== RRM domain-containing protein (hrpc-1), Caenorhabditis elegans ==

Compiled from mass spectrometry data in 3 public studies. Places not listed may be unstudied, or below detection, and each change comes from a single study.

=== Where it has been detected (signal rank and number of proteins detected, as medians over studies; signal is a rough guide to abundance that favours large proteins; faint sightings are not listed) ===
* embryo: rank 810 of 1900 (1 study)

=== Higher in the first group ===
* day 6 vs day 0, wild type, in insoluble protein aggregates from Caenorhabditis elegans: 1.7-fold (n=3)

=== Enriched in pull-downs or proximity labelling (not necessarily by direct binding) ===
* UV-crosslinked vs non-crosslinked oligo(dT) capture, wild type, in oligo(dT) pull-downs from young adult wild-type Caenorhabditis elegans worms: quantified only in WT crosslinked (n=2)
* UV-crosslinked vs non-crosslinked oligo(dT) capture, vhl-1(ok161) mutant, in oligo(dT) pull-downs from young adult vhl-1(ok161) mutant Caenorhabditis elegans worms: 43-fold (n=2)